## Acyl carrier protein, mitochondrial (nuo-12), Neurospora crassa

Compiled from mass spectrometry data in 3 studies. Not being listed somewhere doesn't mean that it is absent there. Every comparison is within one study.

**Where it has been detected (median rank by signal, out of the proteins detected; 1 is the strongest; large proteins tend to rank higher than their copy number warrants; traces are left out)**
  cultured cells — rank 1100 of 3200 (2 studies, 570 to 1600)
  conidia — rank 2200 of 3600 (1 study)
  mycelium — rank 2300 of 3600 (1 study)